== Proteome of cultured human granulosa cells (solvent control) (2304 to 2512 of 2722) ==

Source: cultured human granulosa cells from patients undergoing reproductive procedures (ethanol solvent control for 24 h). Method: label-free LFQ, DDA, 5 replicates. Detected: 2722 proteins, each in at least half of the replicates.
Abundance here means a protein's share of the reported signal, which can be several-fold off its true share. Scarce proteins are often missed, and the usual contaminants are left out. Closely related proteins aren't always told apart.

Nucleoporin Nup37 (NUP37): 21 ppm, found in 4 of 5; 5'-AMP-activated protein kinase subunit gamma-1 (PRKAG1): 21 ppm; U4/U6.U5 tri-snRNP-associated protein 1 (SART1): 21 ppm, found in 4 of 5; Ferritin light chain (FTL): 21 ppm, found in 4 of 5; Phosphatidylserine synthase 2 (PTDSS2): 21 ppm, found in 4 of 5; Malonate--CoA ligase ACSF3, mitochondrial (ACSF3): 21 ppm; Mitochondrial Rho GTPase 1 (RHOT1): 21 ppm, found in 4 of 5; NADH dehydrogenase [ubiquinone] iron-sulfur protein 4, mitochondrial (NDUFS4): 21 ppm, found in 4 of 5; Acyl-coenzyme A diphosphatase NUDT19 (NUDT19): 21 ppm, found in 4 of 5; Dedicator of cytokinesis protein 5 (DOCK5): 21 ppm, found in 4 of 5; Alpha-aminoadipic semialdehyde synthase, mitochondrial (AASS): 21 ppm, found in 3 of 5; FYVE and coiled-coil domain-containing protein 1 (FYCO1): 21 ppm, found in 4 of 5; Lys-63-specific deubiquitinase BRCC36 (BRCC3): 21 ppm, found in 4 of 5; SLC35A4 upstream open reading frame protein (SLC35A4): 21 ppm, found in 3 of 5; Liprin-beta-1 (PPFIBP1): 21 ppm; Methionine synthase (MTR): 21 ppm, found in 3 of 5; Clusterin (CLU): 21 ppm, found in 3 of 5; Peroxisomal acyl-coenzyme A oxidase 3 (ACOX3): 21 ppm, found in 4 of 5; Kinase D-interacting substrate of 220 kDa (KIDINS220): 21 ppm, found in 4 of 5; Glutathione S-transferase Mu 1 (GSTM1): 21 ppm.
Malonyl-CoA decarboxylase, mitochondrial (MLYCD): 21 ppm, found in 4 of 5; Transmembrane protein 192 (TMEM192): 21 ppm, found in 4 of 5; Galactokinase (GALK1): 21 ppm; Regulator of microtubule dynamics protein 3 (RMDN3): 21 ppm, found in 4 of 5; Deoxyribose-phosphate aldolase (DERA): 21 ppm, found in 4 of 5; DnaJ homolog subfamily C member 5 (DNAJC5): 21 ppm, found in 3 of 5; BAG family molecular chaperone regulator 3 (BAG3): 20 ppm; Dynactin subunit 6 (DCTN6): 20 ppm; Microtubule-associated protein 1 light chain 3 beta (MAP1LC3B/MAP1LC3B2): 20 ppm; Pyrroline-5-carboxylate reductase 3 (PYCR3): 20 ppm, found in 4 of 5; Symplekin (SYMPK): 20 ppm, found in 4 of 5; DDB1- and CUL4-associated factor 8 (DCAF8): 20 ppm; Serine dehydratase-like (SDSL): 20 ppm; Zinc transporter 7 (SLC30A7): 20 ppm, found in 4 of 5; Neudesin (NENF): 20 ppm, found in 4 of 5; Zinc finger protein 428 (ZNF428): 20 ppm, found in 3 of 5; RNA 3'-terminal phosphate cyclase (RTCA): 20 ppm; Microtubule-associated protein RP/EB family member 2 (MAPRE2): 20 ppm, found in 4 of 5; Core-binding factor subunit beta (CBFB): 20 ppm, found in 4 of 5; Prostatic acid phosphatase (ACP3): 20 ppm, found in 3 of 5.
Golgi SNAP receptor complex member 2 (GOSR2): 20 ppm, found in 4 of 5; Coiled-coil domain-containing protein 22 (CCDC22): 20 ppm, found in 4 of 5; FH1/FH2 domain-containing protein 1 (FHOD1): 20 ppm; Acyl-CoA (8-3)-desaturase (FADS1): 20 ppm, found in 4 of 5; Heat shock 70 kDa protein 13 (HSPA13): 20 ppm; Ras-related protein Rab-4B (RAB4B): 20 ppm, found in 3 of 5; Thiosulfate:glutathione sulfurtransferase (TSTD1): 19 ppm, found in 4 of 5; Rho GTPase-activating protein 18 (ARHGAP18): 19 ppm, found in 4 of 5; Ribosomal protein uL24-like (RPL26L1): 19 ppm, found in 4 of 5; Immunoglobulin-binding protein 1 (IGBP1): 19 ppm, found in 4 of 5; Sphingolipid delta(4)-desaturase DES1 (DEGS1): 19 ppm, found in 4 of 5; Ubiquitin-like modifier-activating enzyme ATG7 (ATG7): 19 ppm, found in 3 of 5; NHL repeat-containing protein 2 (NHLRC2): 19 ppm; HIG1 domain family member 2A, mitochondrial (HIGD2A): 19 ppm, found in 4 of 5; Ester hydrolase C11orf54 (C11orf54): 19 ppm; Guanylate-binding protein 6 (GBP6): 19 ppm, found in 3 of 5; Syntaxin-binding protein 3 (STXBP3): 19 ppm; Nuclear receptor-binding protein (NRBP1): 19 ppm; NADH dehydrogenase [ubiquinone] 1 alpha subcomplex assembly factor 4 (NDUFAF4): 19 ppm; Transformer-2 protein homolog alpha (TRA2A): 19 ppm, found in 3 of 5.
Large ribosomal subunit protein mL39 (MRPL39): 19 ppm, found in 4 of 5; Dystrophin (DMD): 19 ppm, found in 3 of 5; Guanine nucleotide-binding protein-like 3 (GNL3): 19 ppm, found in 3 of 5; Ubiquitin carboxyl-terminal hydrolase 10 (USP10): 19 ppm; Transmembrane protein 87A (TMEM87A): 19 ppm, found in 3 of 5; Myosin-14 (MYH14): 19 ppm, found in 3 of 5; Integrin alpha-3 (ITGA3): 19 ppm, found in 4 of 5; Vesicle-associated membrane protein 7 (VAMP7): 19 ppm, found in 4 of 5; Small ribosomal subunit protein uS9m (MRPS9): 19 ppm; Phosphatidylinositol 5-phosphate 4-kinase type-2 gamma (PIP4K2C): 19 ppm, found in 4 of 5; AP-3 complex subunit sigma-1 (AP3S1): 19 ppm, found in 3 of 5; DNA-directed RNA polymerase II subunit RPB3 (POLR2C): 19 ppm; 5-oxoprolinase (OPLAH): 19 ppm, found in 4 of 5; Glycerol-3-phosphate phosphatase (PGP): 19 ppm, found in 4 of 5; Kinase suppressor of Ras 1 (KSR1): 19 ppm, found in 4 of 5; Large ribosomal subunit protein uL29m (MRPL47): 19 ppm, found in 4 of 5; Exosome RNA helicase MTR4 (MTREX): 19 ppm, found in 3 of 5; Golgi SNAP receptor complex member 1 (GOSR1): 19 ppm, found in 3 of 5; Alpha-N-acetylgalactosaminidase (NAGA): 18 ppm, found in 4 of 5; Cullin-1 (CUL1): 18 ppm, found in 3 of 5.
Protein phosphatase 1 regulatory subunit 14B (PPP1R14B): 18 ppm, found in 3 of 5; Disintegrin and metalloproteinase domain-containing protein 9 (ADAM9): 18 ppm, found in 4 of 5; Developmentally-regulated GTP-binding protein 1 (DRG1): 18 ppm; Very long chain fatty acid elongase 1 (ELOVL1): 18 ppm, found in 4 of 5; Gasdermin-D (GSDMD): 18 ppm, found in 4 of 5; Ras-related protein Rab-35 (RAB35): 18 ppm, found in 4 of 5; RNA polymerase-associated protein RTF1 homolog (RTF1): 18 ppm, found in 4 of 5; Cleavage stimulation factor subunit 1 (CSTF1): 18 ppm, found in 3 of 5; RNA-binding protein 15 (RBM15): 18 ppm, found in 4 of 5; Small ribosomal subunit protein uS12m (MRPS12): 18 ppm, found in 4 of 5; GPI-anchor transamidase component GPAA1 (GPAA1): 18 ppm; Programmed cell death protein 10 (PDCD10): 18 ppm, found in 4 of 5; Double-strand break repair protein MRE11 (MRE11): 18 ppm, found in 3 of 5; Small ribosomal subunit protein uS2m (MRPS2): 18 ppm; Probable ATP-dependent RNA helicase DDX27 (DDX27): 18 ppm, found in 4 of 5; Laminin subunit gamma-1 (LAMC1): 18 ppm, found in 4 of 5; Ribosomal protein S6 kinase alpha-3 (RPS6KA3): 18 ppm, found in 4 of 5; TBC1 domain family member 23 (TBC1D23): 18 ppm, found in 4 of 5; Patatin-like phospholipase domain-containing protein 6 (PNPLA6): 18 ppm, found in 3 of 5; WASH complex subunit 2A (WASHC2A): 18 ppm, found in 4 of 5.
Acylphosphatase-2 (ACYP2): 18 ppm, found in 4 of 5; Iron-sulfur cluster assembly enzyme ISCU (ISCU): 18 ppm, found in 3 of 5; Ubiquilin-4 (UBQLN4): 18 ppm; Arsenite methyltransferase (AS3MT): 18 ppm, found in 4 of 5; THO complex subunit 2 (THOC2): 17 ppm, found in 4 of 5; H/ACA ribonucleoprotein complex subunit 1 (GAR1): 17 ppm, found in 3 of 5; 3-hydroxy-3-methylglutaryl-coenzyme A reductase (HMGCR): 17 ppm, found in 4 of 5; Ras-related protein Rab-13 (RAB13): 17 ppm, found in 4 of 5; Serine/threonine-protein phosphatase 4 regulatory subunit 2 (PPP4R2): 17 ppm, found in 4 of 5; Serpin B9 (SERPINB9): 17 ppm, found in 4 of 5; Pyruvate dehydrogenase phosphatase regulatory subunit, mitochondrial (PDPR): 17 ppm, found in 4 of 5; DCN1-like protein 1 (DCUN1D1): 17 ppm; Ribosome biogenesis regulatory protein homolog (RRS1): 17 ppm, found in 4 of 5; Ribose-phosphate pyrophosphokinase 2 (PRPS2): 17 ppm, found in 3 of 5; Haloacid dehalogenase-like hydrolase domain-containing protein 2 (HDHD2): 17 ppm, found in 4 of 5; Alpha-1,3/1,6-mannosyltransferase ALG2 (ALG2): 17 ppm, found in 3 of 5; Protein phosphatase 1F (PPM1F): 17 ppm, found in 3 of 5; Complex III assembly factor LYRM7 (LYRM7): 17 ppm, found in 3 of 5; ATP-binding cassette sub-family B member 6 (ABCB6): 17 ppm, found in 4 of 5; Protein NDRG3 (NDRG3): 17 ppm, found in 3 of 5.
Nuclear autoantigen Sp-100 (SP100): 17 ppm, found in 4 of 5; Tissue alpha-L-fucosidase (FUCA1): 17 ppm, found in 3 of 5; Lipopolysaccharide-responsive and beige-like anchor protein (LRBA): 17 ppm; Double-strand-break repair protein rad21 homolog (RAD21): 17 ppm, found in 4 of 5; Coatomer subunit gamma-2 (COPG2): 17 ppm, found in 4 of 5; Isoamyl acetate-hydrolyzing esterase 1 homolog (IAH1): 17 ppm; Tyrosine-protein phosphatase non-receptor type 23 (PTPN23): 17 ppm, found in 4 of 5; Migration and invasion enhancer 1 (MIEN1): 17 ppm, found in 4 of 5; ELKS/Rab6-interacting/CAST family member 1 (ERC1): 17 ppm, found in 4 of 5; Ribosome biogenesis protein WDR12 (WDR12): 17 ppm, found in 3 of 5; Asparagine synthetase [glutamine-hydrolyzing] (ASNS): 17 ppm; Sulfotransferase 1A1 (SULT1A1/SULT1A2): 17 ppm, found in 3 of 5; Uncharacterized protein KIAA2013 (KIAA2013): 17 ppm, found in 4 of 5; WW domain-binding protein 11 (WBP11): 17 ppm; Remodeling and spacing factor 1 (RSF1): 17 ppm; Epsin-1 (EPN1): 17 ppm, found in 3 of 5; Mitochondrial potassium channel (CCDC51): 17 ppm, found in 3 of 5; Aspartate--tRNA ligase, mitochondrial (DARS2): 16 ppm; Translin-associated protein X (TSNAX): 16 ppm, found in 4 of 5; Golgi-associated kinase 1B (GASK1B): 16 ppm.
Threonine synthase-like 1 (THNSL1): 16 ppm, found in 4 of 5; Guanidinoacetate N-methyltransferase (GAMT): 16 ppm, found in 4 of 5; Ubiquitin-fold modifier-conjugating enzyme 1 (UFC1): 16 ppm, found in 4 of 5; TOM1-like protein 2 (TOM1L2): 16 ppm; Epidermal growth factor receptor substrate 15 (EPS15): 16 ppm, found in 4 of 5; DNA-directed RNA polymerase II subunit RPB2 (POLR2B): 16 ppm, found in 3 of 5; Ras-related protein R-Ras (RRAS): 16 ppm, found in 4 of 5; Methylthioribose-1-phosphate isomerase (MRI1): 16 ppm, found in 4 of 5; Ribosome production factor 2 homolog (RPF2): 16 ppm; BRCA2 and CDKN1A-interacting protein (BCCIP): 16 ppm, found in 4 of 5; DnaJ homolog subfamily B member 2 (DNAJB2): 16 ppm; THO complex subunit 6 (THOC6): 16 ppm, found in 4 of 5; Sigma intracellular receptor 2 (TMEM97): 16 ppm, found in 3 of 5; Stromal cell-derived factor 2-like protein 1 (SDF2L1): 16 ppm, found in 3 of 5; Replication protein A 14 kDa subunit (RPA3): 16 ppm; Proline-rich AKT1 substrate 1 (AKT1S1): 16 ppm; Pre-mRNA-splicing factor RBM22 (RBM22): 16 ppm, found in 3 of 5; Acidic leucine-rich nuclear phosphoprotein 32 family member E (ANP32E): 16 ppm, found in 3 of 5; ATP-dependent RNA helicase DDX42 (DDX42): 16 ppm, found in 4 of 5; Short-chain specific acyl-CoA dehydrogenase, mitochondrial (ACADS): 16 ppm, found in 4 of 5.
Cleavage stimulation factor subunit 3 (CSTF3): 16 ppm, found in 4 of 5; Diacylglycerol O-acyltransferase 1 (DGAT1): 16 ppm, found in 3 of 5; Oxysterol-binding protein-related protein 6 (OSBPL6): 16 ppm; Ubiquitin carboxyl-terminal hydrolase 13 (USP13): 16 ppm, found in 3 of 5; Steroid 17-alpha-hydroxylase/17,20 lyase (CYP17A1): 16 ppm; DNA-directed RNA polymerases I, II, and III subunit RPABC3 (POLR2H): 16 ppm, found in 4 of 5; Stromal membrane-associated protein 1 (SMAP1): 16 ppm, found in 4 of 5; Guanine nucleotide-binding protein-like 1 (GNL1): 16 ppm; Mitochondrial import inner membrane translocase subunit TIM14 (DNAJC19): 16 ppm, found in 3 of 5; Maleylacetoacetate isomerase (GSTZ1): 16 ppm; Neurocalcin-delta (NCALD): 16 ppm; Arfaptin-2 (ARFIP2): 15 ppm, found in 4 of 5; ATP-dependent RNA helicase DDX50 (DDX50): 15 ppm; Derlin-1 (DERL1): 15 ppm, found in 4 of 5; Mitogen-activated protein kinase 3 (MAPK3): 15 ppm, found in 3 of 5; Protein NipSnap homolog 3A (NIPSNAP3A): 15 ppm, found in 3 of 5; Centromere/kinetochore protein zw10 homolog (ZW10): 15 ppm; SWI/SNF-related matrix-associated actin-dependent regulator of chromatin subfamily A member 5 (SMARCA5): 15 ppm, found in 3 of 5; Amidophosphoribosyltransferase (PPAT): 15 ppm, found in 4 of 5; Large ribosomal subunit protein mL50 (MRPL50): 15 ppm.
Complement C3 (C3): 15 ppm, found in 3 of 5; Nucleoporin Nup43 (NUP43): 15 ppm; Ephrin-B1 (EFNB1): 15 ppm, found in 4 of 5; Activating signal cointegrator 1 complex subunit 3 (ASCC3): 15 ppm, found in 4 of 5; Utrophin (UTRN): 15 ppm, found in 3 of 5; Gephyrin (GPHN): 15 ppm, found in 4 of 5; Heat shock 70 kDa protein 4L (HSPA4L): 15 ppm; Uroporphyrinogen-III synthase (Mgu): 15 ppm, found in 3 of 5; Microfibrillar-associated protein 1 (MFAP1): 15 ppm, found in 4 of 5; BRISC complex subunit Abraxas 2 (ABRAXAS2): 15 ppm, found in 4 of 5; Methanethiol oxidase (SELENBP1): 15 ppm, found in 3 of 5; Importin subunit alpha-5 (KPNA1): 15 ppm, found in 4 of 5; Large ribosomal subunit protein mL65 (MRPS30): 15 ppm, found in 3 of 5; Ras-related protein Rab-20 (RAB20): 15 ppm, found in 3 of 5; Nucleoporin NUP35 (NUP35): 15 ppm, found in 3 of 5; Ragulator complex protein LAMTOR2 (LAMTOR2): 14 ppm, found in 4 of 5; Proteasome inhibitor PI31 subunit (PSMF1): 14 ppm, found in 3 of 5; 2-oxoisovalerate dehydrogenase subunit beta, mitochondrial (BCKDHB): 14 ppm; Nuclear pore complex protein Nup160 (NUP160): 14 ppm; Ubiquinol-cytochrome c reductase complex assembly factor 2 (UQCC2): 14 ppm, found in 4 of 5.
Sedoheptulokinase (SHPK): 14 ppm, found in 3 of 5; Lysosomal thioesterase PPT2 (PPT2): 14 ppm, found in 4 of 5; Protein phosphatase 1 regulatory subunit 12B (PPP1R12B): 14 ppm, found in 4 of 5; Engulfment and cell motility protein 2 (ELMO2): 14 ppm, found in 3 of 5; UDP-N-acetylhexosamine pyrophosphorylase (UAP1): 14 ppm, found in 4 of 5; Phosphoenolpyruvate carboxykinase [GTP], mitochondrial (PCK2): 14 ppm, found in 3 of 5; Golgi phosphoprotein 3 (GOLPH3): 14 ppm, found in 4 of 5; Coronin-7 (CORO7): 14 ppm, found in 3 of 5; DnaJ homolog subfamily B member 12 (DNAJB12): 14 ppm, found in 4 of 5.